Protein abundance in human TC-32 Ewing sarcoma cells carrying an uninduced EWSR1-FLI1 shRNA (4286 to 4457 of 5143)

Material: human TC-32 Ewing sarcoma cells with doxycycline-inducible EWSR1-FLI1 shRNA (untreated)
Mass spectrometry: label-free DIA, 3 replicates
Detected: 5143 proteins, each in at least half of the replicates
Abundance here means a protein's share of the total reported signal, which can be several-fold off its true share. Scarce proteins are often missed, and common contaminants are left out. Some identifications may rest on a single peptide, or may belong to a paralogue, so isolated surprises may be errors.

| Rank | Gene name | Amount (ppm) |
| --- | --- | --- |
| 4286 | FSTL1 | 6.2 |
| 4287 | SLC38A10 | 6.1 |
| 4288 | ZGPAT | 6.1 |
| 4289 | VAMP4 | 6.1 |
| 4290 | UQCC1 | 6.1 |
| 4291 | ORC1 | 6.1 |
| 4292 | FRAS1 | 6.1 |
| 4293 | TFDP1 | 6.1 |
| 4294 | OSBPL10 | 6.1 |
| 4295 | CILP | 6.1 |
| 4296 | TOPAZ1 | 6.1 |
| 4297 | MECP2 | 6.1 |
| 4298 | TYSND1 | 6.1 |
| 4299 | LEPROTL1 | 6 |
| 4300 | CCNL1 | 6 |
| 4301 | DDX55 | 6 |
| 4302 | NFE2L2 | 6 |
| 4303 | EPDR1 | 6 |
| 4304 | TRIM26 | 6 |
| 4305 | PLXNA2 | 6 |
| 4306 | LLGL2 | 6 |
| 4307 | COG1 | 6 |
| 4308 | UNC119B | 6 |
| 4309 | PAWR | 6 |
| 4310 | CBX8 | 6 |
| 4311 | FIG4 | 6 |
| 4312 | CD248 | 6 |
| 4313 | PAK1 | 6 |
| 4314 | BAIAP2 | 6 |
| 4315 | PTDSS2 | 6 |
| 4316 | TMEM256 | 6 |
| 4317 | SP1 | 5.9 |
| 4318 | EXOG | 5.9 |
| 4319 | SH3BGRL | 5.9 |
| 4320 | BST2 | 5.9 |
| 4321 | POGLUT2 | 5.9 |
| 4322 | MLF2 | 5.9 |
| 4323 | PCF11 | 5.9 |
| 4324 | GTF2A2 | 5.9 |
| 4325 | ENY2 | 5.9 |
| 4326 | DCAKD | 5.9 |
| 4327 | DHODH | 5.8 |
| 4328 | HOOK2 | 5.8 |
| 4329 | CDC34 | 5.8 |
| 4330 | PLEKHG3 | 5.8 |
| 4331 | FCSK | 5.8 |
| 4332 | KEAP1 | 5.8 |
| 4333 | BACC1 | 5.8 |
| 4334 | WDR37 | 5.8 |
| 4335 | SEPTIN3 | 5.8 |
| 4336 | TNIP2 | 5.8 |
| 4337 | ARB2A | 5.8 |
| 4338 | KRAS | 5.8 |
| 4339 | PDCD2 | 5.8 |
| 4340 | HSD17B8 | 5.8 |
| 4341 | WDR47 | 5.7 |
| 4342 | CUSTOS | 5.7 |
| 4343 | TBC1D1 | 5.7 |
| 4344 | RWDD4 | 5.7 |
| 4345 | RBMS1 | 5.7 |
| 4346 | LPGAT1 | 5.7 |
| 4347 | PTP4A2 | 5.7 |
| 4348 | INCENP | 5.7 |
| 4349 | CDK17 | 5.7 |
| 4350 | CLP1 | 5.7 |
| 4351 | ATP2B3 | 5.7 |
| 4352 | LEG1 | 5.6 |
| 4353 | RBBP8 | 5.6 |
| 4354 | SLC2A1 | 5.6 |
| 4355 | DCAF6 | 5.6 |
| 4356 | HS2ST1 | 5.6 |
| 4357 | ASH1L | 5.6 |
| 4358 | EPHB4 | 5.6 |
| 4359 | LIX1L | 5.6 |
| 4360 | YIF1B | 5.6 |
| 4361 | SAAL1 | 5.6 |
| 4362 | MFSD10 | 5.6 |
| 4363 | UBL4A | 5.6 |
| 4364 | STEAP1 | 5.6 |
| 4365 | GNB1L | 5.6 |
| 4366 | COMMD7 | 5.6 |
| 4367 | STK38 | 5.6 |
| 4368 | REEP4 | 5.6 |
| 4369 | STX10 | 5.6 |
| 4370 | TUSC3 | 5.5 |
| 4371 | ARHGEF25 | 5.5 |
| 4372 | STAT5B | 5.5 |
| 4373 | ZNRD2 | 5.5 |
| 4374 | MKLN1 | 5.5 |
| 4375 | C2orf49 | 5.5 |
| 4376 | SLC37A4 | 5.5 |
| 4377 | DIAPH3 | 5.5 |
| 4378 | SYNPO | 5.5 |
| 4379 | NKX2-1 | 5.5 |
| 4380 | RANBP10 | 5.4 |
| 4381 | PCOLCE2 | 5.4 |
| 4382 | ZFC3H1 | 5.4 |
| 4383 | YIPF4 | 5.4 |
| 4384 | DAGLB | 5.4 |
| 4385 | NR2C2AP | 5.4 |
| 4386 | ASCC1 | 5.4 |
| 4387 | GEMIN2 | 5.4 |
| 4388 | TBC1D2B | 5.4 |
| 4389 | RUSF1 | 5.4 |
| 4390 | TM9SF1 | 5.4 |
| 4391 | REEP6 | 5.4 |
| 4392 | GOSR1 | 5.4 |
| 4393 | EVC | 5.4 |
| 4394 | ARF3 | 5.4 |
| 4395 | KATNAL1 | 5.3 |
| 4396 | SLU7 | 5.3 |
| 4397 | RAB8B | 5.3 |
| 4398 | TJAP1 | 5.3 |
| 4399 | MICU2 | 5.3 |
| 4400 | SVIL | 5.3 |
| 4401 | ZNF385A | 5.3 |
| 4402 | ASL | 5.3 |
| 4403 | ARHGEF18 | 5.3 |
| 4404 | MAIP1 | 5.3 |
| 4405 | MRPL57 | 5.3 |
| 4406 | ACAD10 | 5.3 |
| 4407 | COQ8A | 5.3 |
| 4408 | GRK5 | 5.3 |
| 4409 | AP1G2 | 5.3 |
| 4410 | GTF3C2 | 5.2 |
| 4411 | TPST1 | 5.2 |
| 4412 | SLC7A1 | 5.2 |
| 4413 | EPC1 | 5.2 |
| 4414 | TMED8 | 5.2 |
| 4415 | PLXNB3 | 5.2 |
| 4416 | GCA | 5.2 |
| 4417 | SLC30A7 | 5.2 |
| 4418 | HECW2 | 5.2 |
| 4419 | NDRG2 | 5.1 |
| 4420 | CAMK2G | 5.1 |
| 4421 | RRP8 | 5.1 |
| 4422 | FTH1 | 5.1 |
| 4423 | METTL14 | 5.1 |
| 4424 | SLC7A6 | 5.1 |
| 4425 | SETMAR | 5.1 |
| 4426 | CD69 | 5.1 |
| 4427 | PBX1 | 5.1 |
| 4428 | PRORP | 5 |
| 4429 | ACBD6 | 5 |
| 4430 | CASP2 | 5 |
| 4431 | UQCRH | 5 |
| 4432 | PRKAB2 | 5 |
| 4433 | RALB | 5 |
| 4434 | CHD2 | 5 |
| 4435 | LAMTOR3 | 5 |
| 4436 | C5orf24 | 5 |
| 4437 | ANAPC5 | 5 |
| 4438 | TMEM106B | 5 |
| 4439 | GSTA2 | 5 |
| 4440 | HLTF | 4.9 |
| 4441 | SMARCD3 | 4.9 |
| 4442 | PPP1R12C | 4.9 |
| 4443 | MRPL32 | 4.9 |
| 4444 | PEX10 | 4.9 |
| 4445 | POLR2F | 4.9 |
| 4446 | PURA | 4.9 |
| 4447 | RBM33 | 4.9 |
| 4448 | FBXO3 | 4.9 |
| 4449 | TENT4B | 4.9 |
| 4450 | TMEM167A | 4.9 |
| 4451 | CORO1A | 4.9 |
| 4452 | SURF6 | 4.9 |
| 4453 | BRD9 | 4.9 |
| 4454 | CKS1B | 4.9 |
| 4455 | CSNK1E | 4.9 |
| 4456 | KRTCAP2 | 4.9 |
| 4457 | ABAT | 4.8 |